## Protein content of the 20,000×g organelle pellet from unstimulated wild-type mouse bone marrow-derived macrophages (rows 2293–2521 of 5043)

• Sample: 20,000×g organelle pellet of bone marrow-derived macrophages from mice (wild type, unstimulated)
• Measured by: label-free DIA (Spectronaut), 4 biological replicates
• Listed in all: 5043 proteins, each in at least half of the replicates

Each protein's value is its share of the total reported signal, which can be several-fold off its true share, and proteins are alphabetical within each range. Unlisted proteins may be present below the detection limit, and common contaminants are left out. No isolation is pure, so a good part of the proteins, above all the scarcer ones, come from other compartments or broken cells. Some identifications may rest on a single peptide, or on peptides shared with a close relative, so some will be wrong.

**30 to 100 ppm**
• Acyl-coenzyme A thioesterase 9, mitochondrial (Acot9) [Q9R0X4]  annotated in: mitochondrion
• ADP-ribosylhydrolase ARH1 (Adprh) [P54923]
• Arf-GAP domain and FG repeat-containing protein 2 (Agfg2) [Q80WC7]
• Activator of 90 kDa heat shock protein ATPase homolog 2 (Ahsa2) [Q8N9S3]
• Aminoacyl tRNA synthase complex-interacting multifunctional protein 2 (Aimp2) [Q8R010]  annotated in: cytoplasm and cytosol
• Adenylate kinase 2, mitochondrial (Ak2) [Q9WTP6]  annotated in: mitochondrion
• A-kinase anchor protein 13 (Akap13) [E9Q394]  annotated in: cytoplasm and cytosol
• Ankyrin repeat domain-containing protein 17 (Ankrd17) [Q99NH0]  annotated in: cytoplasm and nucleus
• Acidic leucine-rich nuclear phosphoprotein 32 family member E (Anp32e) [P97822]  annotated in: cytoplasm and nucleus
• Brefeldin A-inhibited guanine nucleotide-exchange protein 2 (Arfgef2) [A2A5R2]  annotated in: cytoplasm and membrane
• ADP-ribosylation factor-like protein 6-interacting protein 1 (Arl6ip1) [Q9JKW0]  annotated in: endomembrane system and endoplasmic reticulum
• Probable phospholipid-transporting ATPase IIB (Atp9b) [P98195]  annotated in: Golgi
• Tyrosine-protein kinase receptor UFO (Axl) [Q00993]  annotated in: cell membrane
• BAG family molecular chaperone regulator 3 (Bag3) [Q9JLV1]  annotated in: nucleus and cytoplasm
• B-cell linker protein (Blnk) [Q9QUN3]  annotated in: cytoplasm and cell membrane
• BMP-2-inducible protein kinase (Bmp2k) [Q91Z96]  annotated in: nucleus
• Complement component 1 Q subcomponent-binding protein, mitochondrial (C1qbp) [O35658]  annotated in: mitochondrion and nucleus
• Calcium/calmodulin-dependent protein kinase type II subunit gamma (Camk2g) [Q923T9]  annotated in: sarcoplasmic reticulum membrane
• Core-binding factor subunit beta (Cbfb) [Q08024]  annotated in: nucleus
• Carbonyl reductase [NADPH] 1 (Cbr1) [P48758]  annotated in: cytoplasm
• CD2-associated protein (Cd2ap) [Q9JLQ0]  annotated in: cytoplasm and cytoskeleton
• CMRF35-like molecule 1 (Cd300lf) [Q6SJQ7]  annotated in: cell membrane
• Leukocyte antigen CD37 (Cd37) [Q61470]  annotated in: cell membrane
• CD83 antigen (Cd83) [O88324]  annotated in: membrane
• Cell division cycle protein 20 homolog (Cdc20) [Q9JJ66]  annotated in: cytoplasm and cytoskeleton
• Cadherin-8 (Cdh8) [P97291]  annotated in: cell membrane
• Cyclin-dependent kinase 5 (Cdk5) [P49615]  annotated in: nucleus and cytoplasm
• Charged multivesicular body protein 1B1 (Chmp1b1) [Q99LU0]  annotated in: cytoplasm and cytosol
• CLIP-associating protein 1 (Clasp1) [Q80TV8]  annotated in: cytoplasm and cytoskeleton
• Claudin domain-containing protein 1 (Cldnd1) [Q9CQX5]  annotated in: cell junction and tight junction
• CAP-Gly domain-containing linker protein 1 (Clip1) [Q922J3]  annotated in: cytoplasm and cytoskeleton
• CKLF-like MARVEL transmembrane domain-containing protein 6 (Cmtm6) [Q9CZ69]  annotated in: cell membrane and early endosome membrane
• Conserved oligomeric Golgi complex subunit 4 (Cog4) [Q8R1U1]  annotated in: cytoplasm and cytosol
• COMM domain-containing protein 7 (Commd7) [Q8BG94]  annotated in: cytoplasmic vesicle
• Coatomer subunit gamma-2 (Copg2) [Q9QXK3]  annotated in: cytoplasm and cytosol
• Carboxypeptidase D (Cpd) [O89001]  annotated in: cell membrane
• Carnitine O-palmitoyltransferase 1, liver isoform (Cpt1a) [P97742]  annotated in: mitochondrion
• Casein kinase II subunit alpha (Csnk2a1) [Q60737]  annotated in: nucleus
• Casein kinase II subunit beta (Csnk2b) [P67871]  annotated in: nucleus
• CTP synthase 2 (Ctps2) [P70303]
• Cytoplasmic tRNA 2-thiolation protein 1 (Ctu1) [Q99J10]  annotated in: cytoplasm
• Cytochrome b-245 chaperone 1 (Cybc1) [Q3TYS2]  annotated in: endoplasmic reticulum
• Cytochrome P450 20A1 (Cyp20a1) [Q8BKE6]  annotated in: membrane
• Death-associated protein kinase 3 (Dapk3) [O54784]  annotated in: nucleus and pml body
• Spliceosome RNA helicase Ddx39b (Ddx39b) [Q9Z1N5]  annotated in: nucleus and cytoplasm
• 7-dehydrocholesterol reductase (Dhcr7) [O88455]  annotated in: endoplasmic reticulum
• Dehydrogenase/reductase SDR family member 7 (Dhrs7) [Q9CXR1]  annotated in: endoplasmic reticulum
• Protein diaphanous homolog 3 (Diaph3) [Q9Z207]  annotated in: cytoplasm and nucleus
• Disks large homolog 4 (Dlg4) [Q62108]  annotated in: cell membrane and postsynaptic density
• DnaJ homolog subfamily A member 4 (Dnaja4) [Q9JMC3]  annotated in: membrane
• DnaJ homolog subfamily B member 14 (Dnajb14) [Q149L6]  annotated in: endoplasmic reticulum and nucleus
• DnaJ homolog subfamily C member 11 (Dnajc11) [Q5U458]  annotated in: mitochondrion
• Dihydropyrimidinase-related protein 4 (Dpysl4) [O35098]  annotated in: cytoplasm
• Dr1-associated corepressor (Drap1) [Q9D6N5]  annotated in: nucleus
• Thymidylate kinase (Dtymk) [P97930]
• Dymeclin (Dym) [Q8CHY3]  annotated in: cytoplasm and Golgi
• Ethylmalonyl-CoA decarboxylase (Echdc1) [Q9D9V3]  annotated in: cytoplasm and cytosol
• Endonuclease/exonuclease/phosphatase family domain-containing protein 1 (Eepd1) [Q3TGW2]
• ER membrane protein complex subunit 3 (Emc3) [Q99KI3]  annotated in: endoplasmic reticulum
• ER membrane protein complex subunit 4 (Emc4) [Q9CZX9]  annotated in: endoplasmic reticulum
• Epidermal growth factor receptor kinase substrate 8 (Eps8) [Q08509]  annotated in: cytoplasm and cell cortex
• Ergosterol biosynthetic protein 28 homolog (Erg28) [Q9ERY9]  annotated in: endoplasmic reticulum
• Erlin-2 (Erlin2) [Q8BFZ9]  annotated in: endoplasmic reticulum
• Separin (Espl1) [P60330]  annotated in: cytoplasm and nucleus
• Protein C-ets-2 (Ets2) [P15037]  annotated in: nucleus
• Protein EVI2A (Evi2a) [P20934]  annotated in: membrane
• Exocyst complex component 6B (Exoc6b) [A6H5Z3]
• Protein FAM107B (Fam107b) [Q3TGF2]
• rRNA 2'-O-methyltransferase fibrillarin (Fbl) [P35550]  annotated in: nucleus and nucleolus
• F-box only protein 6 (Fbxo6) [Q9QZN4]  annotated in: cytoplasm
• F-box/WD repeat-containing protein 11 (Fbxw11) [Q5SRY7]  annotated in: cytoplasm and nucleus
• Mitochondrial fission 1 protein (Fis1) [Q9CQ92]  annotated in: mitochondrion and peroxisome
• Protein furry homolog (Fry) [E9Q8I9]  annotated in: cytoplasm and cytoskeleton
• Guanine deaminase (Gda) [Q9R111]
• Gem-associated protein 2 (Gemin2) [Q9CQQ4]  annotated in: nucleus and gem
• GRB10-interacting GYF protein 2 (Gigyf2) [Q6Y7W8]
• Lactoylglutathione lyase (Glo1) [Q9CPU0]
• Guanine nucleotide-binding protein subunit alpha-12 (Gna12) [P27600]  annotated in: cell membrane and lateral cell membrane
• Transcription initiation factor IIB (Gtf2b) [P62915]  annotated in: nucleus and chromosome
• G2 and S phase-expressed protein 1 (Gtse1) [Q8R080]  annotated in: cytoplasm and cytoskeleton
• Histone H2A type 2-B (H2ac21) [Q64522]  annotated in: nucleus and chromosome
• GDH/6PGL endoplasmic bifunctional protein (H6pd) [Q8CFX1]  annotated in: endoplasmic reticulum
• HAUS augmin-like complex subunit 4 (Haus4) [Q8BFT2]  annotated in: cytoplasm and cytoskeleton
• HAUS augmin-like complex subunit 8 (Haus8) [Q99L00]  annotated in: cytoplasm and cytoskeleton
• Hepatitis A virus cellular receptor 2 homolog (Havcr2) [Q8VIM0]  annotated in: membrane and cell junction
• HEAT repeat-containing protein 5B (Heatr5b) [Q8C547]  annotated in: cytoplasm and perinuclear region
• DNA helicase B (Helb) [Q6NVF4]  annotated in: nucleus and cytoplasm
• Hereditary hemochromatosis protein homolog (Hfe) [P70387]  annotated in: cell membrane
• Hepatocyte growth factor-regulated tyrosine kinase substrate (Hgs) [Q99LI8]  annotated in: cytoplasm and early endosome membrane
• Hyaluronan mediated motility receptor (Hmmr) [Q00547]  annotated in: cell surface and cytoplasm
• Heterochromatin protein 1-binding protein 3 (Hp1bp3) [Q3TEA8]  annotated in: nucleus and chromosome
• HCLS1-binding protein 3 (Hs1bp3) [Q3TC93]
• Interferon-induced helicase C domain-containing protein 1 (Ifih1) [Q8R5F7]  annotated in: cytoplasm and nucleus
• Interleukin-1 receptor accessory protein (Il1rap) [Q61730]  annotated in: cell membrane and secreted
• Interleukin enhancer-binding factor 3 (Ilf3) [Q9Z1X4]  annotated in: nucleus and nucleolus
• Inositol monophosphatase 2 (Impa2) [Q91UZ5]  annotated in: cytoplasm
• Interleukin-1 receptor-associated kinase-like 2 (Irak2) [Q8CFA1]
• Integral membrane protein 2B (Itm2b) [O89051]  annotated in: Golgi and cell membrane
• Protein ITPRID2 (Itprid2) [Q922B9]  annotated in: cytoplasm
• Lysine--tRNA ligase (Kars1) [Q99MN1]  annotated in: cytoplasm and cytosol
• Kinesin-like protein KIF21A (Kif21a) [Q9QXL2]  annotated in: cytoplasm and cytoskeleton
• Kinesin-like protein KIF2C (Kif2c) [Q922S8]  annotated in: cytoplasm and cytoskeleton
• Kinesin light chain 4 (Klc4) [Q9DBS5]  annotated in: cytoplasm and cytoskeleton
• Ragulator complex protein LAMTOR2 (Lamtor2) [Q9JHS3]  annotated in: late endosome membrane and lysosome
• La-related protein 4B (Larp4b) [Q6A0A2]  annotated in: cytoplasm and cytosol
• Mitochondrial proton/calcium exchanger protein (Letm1) [Q9Z2I0]  annotated in: mitochondrion
• LHFPL tetraspan subfamily member 2 protein (Lhfpl2) [Q8BGA2]  annotated in: membrane
• Leucine-rich PPR motif-containing protein, mitochondrial (Lrpprc) [Q6PB66]  annotated in: mitochondrion and nucleus
• U6 snRNA-associated Sm-like protein LSm4 (Lsm4) [Q9QXA5]  annotated in: nucleus
• U6 snRNA-associated Sm-like protein LSm5 (Lsm5) [P62322]  annotated in: nucleus
• E3 ubiquitin-protein ligase listerin (Ltn1) [Q6A009]  annotated in: cytoplasm and cytosol
• MAP kinase-activating death domain protein (Madd) [Q80U28]  annotated in: cell membrane and cytoplasm
• Mitogen-activated protein kinase kinase kinase 5 (Map3k5) [O35099]  annotated in: cytoplasm and endoplasmic reticulum
• MAP kinase-activated protein kinase 2 (Mapkapk2) [P49138]  annotated in: cytoplasm and nucleus
• Microtubule-associated protein RP/EB family member 2 (Mapre2) [Q8R001]  annotated in: cytoplasm and cytoskeleton
• Myelin basic protein (Mbp) [P04370]  annotated in: myelin membrane and cytoplasm
• Mini-chromosome maintenance complex-binding protein (Mcmbp) [Q8R3C0]  annotated in: nucleus
• Methionine aminopeptidase 1 (Metap1) [Q8BP48]  annotated in: cytoplasm
• Glutathione S-transferase 3, mitochondrial (Mgst3) [Q9CPU4]  annotated in: mitochondrion
• Proliferation marker protein Ki-67 (Mki67) [E9PVX6]  annotated in: chromosome and nucleus
• Macrophage mannose receptor 1 (Mrc1) [Q61830]  annotated in: endosome membrane and cell membrane
• Small ribosomal subunit protein mS22 (Mrps22) [Q9CXW2]  annotated in: mitochondrion
• Methylsterol monooxygenase 1 (Msmo1) [Q9CRA4]  annotated in: endoplasmic reticulum
• ATP synthase F(0) complex subunit 8 (Mtatp8) [P03930]  annotated in: mitochondrion
• 5-formyltetrahydrofolate cyclo-ligase (Mthfs) [Q9D110]  annotated in: cytoplasm
• Metaxin-1 (Mtx1) [P47802]  annotated in: mitochondrion
• c-Myc-binding protein (Mycbp) [Q9EQS3]  annotated in: cytoplasm and nucleus
• Alpha-N-acetylgalactosaminidase (Naga) [Q9QWR8]  annotated in: lysosome
• N-acetyl-D-glucosamine kinase (Nagk) [Q9QZ08]
• NADH dehydrogenase [ubiquinone] 1 beta subcomplex subunit 10 (Ndufb10) [Q9DCS9]  annotated in: mitochondrion
• NADH dehydrogenase [ubiquinone] 1 beta subcomplex subunit 11, mitochondrial (Ndufb11) [O09111]  annotated in: mitochondrion
• NADH dehydrogenase [ubiquinone] iron-sulfur protein 3, mitochondrial (Ndufs3) [Q9DCT2]  annotated in: mitochondrion
• Nuclear factor of activated T-cells, cytoplasmic 1 (Nfatc1) [O88942]  annotated in: cytoplasm and nucleus
• Nuclear protein localization protein 4 homolog (Nploc4) [P60670]  annotated in: cytoplasm and cytosol
• Cytosolic purine 5'-nucleotidase (Nt5c2) [Q3V1L4]  annotated in: cytoplasm and cytosol
• Nucleobindin-1 (Nucb1) [Q02819]  annotated in: Golgi and cytoplasm
• NudC domain-containing protein 2 (Nudcd2) [Q9CQ48]  annotated in: chromosome and centromere
• Nuclear pore complex protein Nup107 (Nup107) [Q8BH74]  annotated in: nucleus and nuclear pore complex
• Nuclear pore complex protein Nup214 (Nup214) [Q80U93]  annotated in: nucleus and nuclear pore complex
• Nuclear pore complex protein Nup88 (Nup88) [Q8CEC0]  annotated in: nucleus and nuclear pore complex
• 2'-5'-oligoadenylate synthase-like protein 1 (Oasl1) [Q8VI94]  annotated in: nucleus and nucleolus
• Obg-like ATPase 1 (Ola1) [Q9CZ30]  annotated in: cytoplasm and nucleus
• P2Y purinoceptor 6 (P2ry6) [Q9ERK9]  annotated in: cell membrane
• Platelet-activating factor acetylhydrolase IB subunit alpha2 (Pafah1b2) [Q61206]  annotated in: cytoplasm
• Protein PAT1 homolog 1 (Patl1) [Q3TC46]  annotated in: cytoplasm and p-body
• Prenylcysteine oxidase 1 (Pcyox1) [Q9CQF9]  annotated in: lysosome
• Programmed cell death protein 2-like (Pdcd2l) [Q8C5N5]
• Peflin (Pef1) [Q8BFY6]  annotated in: cytoplasm and endoplasmic reticulum
• Peroxisomal targeting signal 1 receptor (Pex5) [O09012]  annotated in: cytoplasm and cytosol
• Glycerol-3-phosphate phosphatase (Pgp) [Q8CHP8]
• GPI-anchor transamidase component PIGS (Pigs) [Q6PD26]  annotated in: endoplasmic reticulum
• Phosphoinositide 3-kinase regulatory subunit 5 (Pik3r5) [Q5SW28]  annotated in: nucleus and cytoplasm
• Phosphatidylinositol 5-phosphate 4-kinase type-2 gamma (Pip4k2c) [Q91XU3]  annotated in: endoplasmic reticulum and cytoplasm
• Phosphatidylinositol 4-phosphate 5-kinase type-1 alpha (Pip5k1a) [P70182]  annotated in: cell membrane and cytoplasm
• Placenta-specific gene 8 protein (Plac8) [Q9JI48]
• Inactive phospholipase C-like protein 2 (Plcl2) [Q8K394]  annotated in: cytoplasm
• Multifunctional procollagen lysine hydroxylase and glycosyltransferase LH3 (Plod3) [Q9R0E1]  annotated in: rough endoplasmic reticulum and endoplasmic reticulum
• Plexin-C1 (Plxnc1) [Q9QZC2]  annotated in: membrane
• Polyamine-modulated factor 1 (Pmf1) [Q9CPV5]  annotated in: nucleus and chromosome
• DNA-directed RNA polymerases I, II, and III subunit RPABC1 (Polr2e) [Q80UW8]  annotated in: nucleus and nucleolus
• Protein phosphatase 1G (Ppm1g) [Q61074]  annotated in: nucleus and membrane
• U4/U6 small nuclear ribonucleoprotein Prp31 (Prpf31) [Q8CCF0]  annotated in: nucleus and cajal body
• Phosphoribosyl pyrophosphate synthase-associated protein 1 (Prpsap1) [Q9D0M1]
• Proteasome activator complex subunit 3 (Psme3) [P61290]  annotated in: nucleus and cytoplasm
• Tyrosine-protein phosphatase non-receptor type 11 (Ptpn11) [P35235]  annotated in: cytoplasm
• Uncharacterized protein FLJ45252 homolog (Q6PIU9)
• Replication factor C subunit 5 (Rfc5) [Q9D0F6]  annotated in: nucleus
• Regulator of G-protein signaling 3 (Rgs3) [Q9DC04]  annotated in: cytoplasm and cell membrane
• Replication protein A 14 kDa subunit (Rpa3) [Q9CQ71]  annotated in: nucleus
• Protein RUFY3 (Rufy3) [Q9D394]  annotated in: cytoplasm and endomembrane system
• Myotubularin-related protein 5 (Sbf1) [Q6ZPE2]  annotated in: cytoplasm and perinuclear region
• Translocation protein SEC63 homolog (Sec63) [Q8VHE0]  annotated in: endoplasmic reticulum
• O-phosphoseryl-tRNA(Sec) selenium transferase (Sepsecs) [Q6P6M7]  annotated in: cytoplasm
• Splicing factor 3B subunit 1 (Sf3b1) [Q99NB9]  annotated in: nucleus
• SLAM family member 7 (Slamf7) [Q8BHK6]  annotated in: membrane
• Zinc transporter ZIP4 (Slc39a4) [Q78IQ7]  annotated in: cell membrane and recycling endosome membrane
• SNARE-associated protein Snapin (Snapin) [Q9Z266]  annotated in: membrane and cytoplasm
• U1 small nuclear ribonucleoprotein A (Snrpa) [Q62189]  annotated in: nucleus
• Small nuclear ribonucleoprotein G (Snrpg) [P62309]  annotated in: cytoplasm and cytosol
• Beta-2-syntrophin (Sntb2) [Q61235]  annotated in: membrane and cytoplasmic vesicle
• SNW domain-containing protein 1 (Snw1) [Q9CSN1]  annotated in: nucleus
• Serine palmitoyltransferase 1 (Sptlc1) [O35704]  annotated in: endoplasmic reticulum
• Signal transducing adapter molecule 2 (Stam2) [O88811]  annotated in: cytoplasm and early endosome membrane
• Stimulator of interferon genes protein (Sting1) [Q3TBT3]  annotated in: endoplasmic reticulum and cytoplasm
• Serine/threonine-protein kinase 25 (Stk25) [Q9Z2W1]  annotated in: cytoplasm and Golgi
• Striatin (Strn) [O55106]  annotated in: cytoplasm and membrane
• Striatin-4 (Strn4) [P58404]  annotated in: cytoplasm and membrane
• Steryl-sulfatase (Sts) [P50427]  annotated in: microsome membrane and endoplasmic reticulum
• Small ubiquitin-related modifier 1 (Sumo1) [P63166]  annotated in: nucleus and cytoplasm
• Transcription elongation factor SPT6 (Supt6h) [Q62383]  annotated in: nucleus
• Supervillin (Svil) [Q8K4L3]  annotated in: cell membrane and cytoplasm
• Transforming acidic coiled-coil-containing protein 1 (Tacc1) [Q6Y685]  annotated in: cytoplasm and nucleus
• Antigen peptide transporter 1 (Tap1) [P21958]  annotated in: endoplasmic reticulum
• TBC1 domain family member 9B (Tbc1d9b) [Q5SVR0]  annotated in: membrane
• Tubulin-specific chaperone D (Tbcd) [Q8BYA0]  annotated in: cell junction and tight junction
• Fructose-2,6-bisphosphatase TIGAR (Tigar) [Q8BZA9]  annotated in: cytoplasm and nucleus
• Mitochondrial import inner membrane translocase subunit Tim13 (Timm13) [P62075]  annotated in: mitochondrion
• Toll-like receptor 7 (Tlr7) [P58681]  annotated in: endosome membrane and endoplasmic reticulum
• Protein lifeguard 3 (Tmbim1) [Q8BJZ3]  annotated in: membrane and lysosome
• Transmembrane emp24 domain-containing protein 2 (Tmed2) [Q9R0Q3]  annotated in: cytoplasmic vesicle membrane and cytoplasmic vesicle
• Transmembrane protein 154 (Tmem154) [Q8C4Q9]  annotated in: membrane
• Mechanosensitive cation channel TMEM63A (Tmem63a) [Q91YT8]  annotated in: lysosome and early endosome membrane
• TNFAIP3-interacting protein 1 (Tnip1) [Q9WUU8]  annotated in: cytoplasm and nucleus
• Mitochondrial import receptor subunit TOM20 homolog (Tomm20) [Q9DCC8]  annotated in: mitochondrion
• Nucleoprotein TPR (Tpr) [F6ZDS4]  annotated in: nucleus and nuclear pore complex
• E3 ubiquitin-protein ligase TRIM65 (Trim65) [Q8BFW4]  annotated in: cytoplasm
• Cdc42-interacting protein 4 (Trip10) [Q8CJ53]  annotated in: cytoplasm and cytoskeleton
• E3 ubiquitin-protein ligase TRIP12 (Trip12) [G5E870]  annotated in: nucleus and nucleoplasm
• Probable tRNA (uracil-O(2)-)-methyltransferase (Trmt44) [Q9D2Q2]  annotated in: cytoplasm
• Dual specificity protein kinase TTK (Ttk) [P35761]
• Ubiquitin-associated domain-containing protein 2 (Ubac2) [Q8R1K1]  annotated in: endoplasmic reticulum
• Ubiquitin-associated protein 2 (Ubap2) [Q91VX2]  annotated in: nucleus and chromosome
• Ubiquitin-like protein 3 (Ubl3) [Q9Z2M6]  annotated in: cell membrane
• Ubiquilin-1 (Ubqln1) [Q8R317]  annotated in: nucleus and cytoplasm
• Ubiquitin domain-containing protein 1 (Ubtd1) [Q91WB7]
• Cytochrome b-c1 complex subunit 9 (Uqcr10) [Q8R1I1]  annotated in: mitochondrion
• Cytochrome b-c1 complex subunit 7 (Uqcrb) [Q9D855]  annotated in: mitochondrion
• Vacuolar ATPase assembly integral membrane protein Vma21 (Vma21) [Q78T54]  annotated in: endoplasmic reticulum and cytoplasmic vesicle
• Vacuolar protein sorting-associated protein 11 homolog (Vps11) [Q91W86]  annotated in: late endosome membrane and lysosome
• Vesicle transport through interaction with t-SNAREs homolog 1A (Vti1a) [O89116]  annotated in: Golgi
• Tryptophan--tRNA ligase, cytoplasmic (Wars1) [P32921]  annotated in: cytoplasm
• WASH complex subunit 1 (Washc1) [Q8VDD8]  annotated in: early endosome membrane and recycling endosome membrane
• WD repeat-containing protein 26 (Wdr26) [Q8C6G8]  annotated in: cytoplasm and nucleus
• WD repeat-containing protein 37 (Wdr37) [Q8CBE3]  annotated in: cytoplasm and nucleus
• Palmitoyltransferase ZDHHC20 (Zdhhc20) [Q5Y5T1]  annotated in: Golgi and cell membrane
• mRNA decay activator protein ZFP36 (Zfp36) [P22893]  annotated in: nucleus and cytoplasm
• Zinc finger MIZ domain-containing protein 1 (Zmiz1) [Q6P1E1]  annotated in: nucleus and nucleoplasm
• Protein ZNRD2 (Znrd2) [P56873]  annotated in: cytoplasm
• Protein zwilch homolog (Zwilch) [Q8R060]  annotated in: chromosome and centromere